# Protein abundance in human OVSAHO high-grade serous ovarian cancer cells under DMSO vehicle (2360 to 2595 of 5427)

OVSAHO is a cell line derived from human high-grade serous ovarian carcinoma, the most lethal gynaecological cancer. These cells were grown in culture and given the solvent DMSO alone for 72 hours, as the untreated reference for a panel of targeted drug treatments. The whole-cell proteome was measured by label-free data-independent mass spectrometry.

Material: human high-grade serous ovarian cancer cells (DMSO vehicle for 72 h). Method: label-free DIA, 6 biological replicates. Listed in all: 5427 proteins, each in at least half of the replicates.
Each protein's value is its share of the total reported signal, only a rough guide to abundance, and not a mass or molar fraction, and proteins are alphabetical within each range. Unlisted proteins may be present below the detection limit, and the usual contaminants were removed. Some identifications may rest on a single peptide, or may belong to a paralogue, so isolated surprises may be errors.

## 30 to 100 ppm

* ABCD3
* ACAA1
* ACSS2
* ADD3
* ADGRE5
* ADI1
* AK3
* AP1B1
* ARHGEF6
* ARMC6
* ASAP2
* BET1
* BLOC1S3
* BRD4
* BRK1
* BYSL
* C5orf22
* CBX8
* CCDC22
* CD58
* CDC73
* CDK11B
* CDK6
* CFAP20
* CHMP1A
* CKB
* CLEC3B
* CNN3
* CNOT3
* CNOT4
* COQ9
* CPSF1
* CRB2
* CUL4A
* DBT
* DDX23
* DLGAP5
* DRG2
* DTYMK
* DVL1
* Transmembrane 9 superfamily member (E9PSI1)
* ECE1
* ELOA
* EMG1
* ERGIC3
* ERI3
* ETHE1
* EXOSC1
* FAM50A
* FILIP1
* FKBP5
* GALNT2
* GIGYF2
* GLA
* GNAI1
* GNPNAT1
* hCG_1984214
* HDGFL3
* HEBP1
* HEXIM1
* HTRA2
* ID4
* IFT25
* IKBIP
* IL18
* ILK
* INIP
* IQGAP2
* ITGAV
* KDM5C
* KIF23
* LRIG1
* LRRFIP2
* LYAR
* MACF1
* MAD1L1
* MAP1LC3B2/MAP1LC3B/MAP1LC3A
* MED15
* METTL3
* MIA3
* MOB4
* MOCS3
* MRPL10
* MRPL11
* MRPL13
* MRPL20
* MRPL28
* MRPS2
* MRTO4
* MTHFD1L
* MZT2B
* NDUFA9
* NDUFAF2
* NDUFB1
* NIPSNAP2
* NOC2L
* NPTN
* NRBF2
* NSDHL
* NUBP1
* NUMBL
* NUP155
* NXF1
* NXN
* PAPSS1
* PARD3
* PARVA
* PAXX
* PC
* PDK3
* PDRG1
* PDXDC1
* PDXP
* PFN3
* PHAX
* PHF23
* PITHD1
* PLCG1
* PLK1
* PML
* POLR1D
* PPP1R9B
* PPP4R1
* PPP5C
* PSMB3
* PSME3IP1
* PSMG2
* PTDSS1
* PYGO2
* RAB14
* RAB3GAP2
* RAB8A
* RABEP2
* RBBP5
* RDH13
* RFC4
* RPE
* RPRD1A
* RRP15
* SAP130
* SCAF4
* SCO1
* SDC4
* SERPINB1
* SFT2D2
* SLC1A4
* SLC1A5
* SLC25A1
* SLC4A2
* SNX9
* SPAG9
* SPCS2
* SPTLC1
* SRA1
* SRPK2
* STAMBP
* STX10
* SUPT6H
* TACC3
* THOC1
* TMEM179B
* TMEM214
* TMEM263
* TMEM43
* TMOD3
* TNS3
* TOMM22
* TOX4
* TSC22D1
* TSR1
* TUBB4A
* TUBG1
* UCK2
* UQCC1
* WARS2
* WDR74
* WIPF2
* XPO1
* ZC3H11A
* ZCCHC17
* ZMIZ2
* ZMYM3
* ZNF326
* ZNF428
* ZNF512
* ZNF638

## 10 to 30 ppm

* ACSL5
* ANKHD1
* ARHGAP17
* ASH2L
* ATP2C1
* BPNT1
* CBL
* CENPB
* CHCHD4
* CHD3
* CIAO1
* DAXX
* DMAC1
* DNAJB12
* ECSIT
* EEA1
* EIF2B1
* FAHD1
* FERMT2
* FKBP15
* GGH
* GOLGA2
* GTF2IRD1
* HACD2
* HIP1
* LONP1
* MRPL18
* MRPL37
* MRPL53
* MRPS31
* NCDN
* PBRM1
* PELP1
* PHF10
* PITPNA
* PNPLA2
* POLR1G
* PPP2R5E
* PPP4C
* QRICH1
* RBM27
* RRP1B
* SCAF8
* SNAP29
* STK4
* STX17
* TFDP1
* TMEM41B
* TRMT6
* UPF3B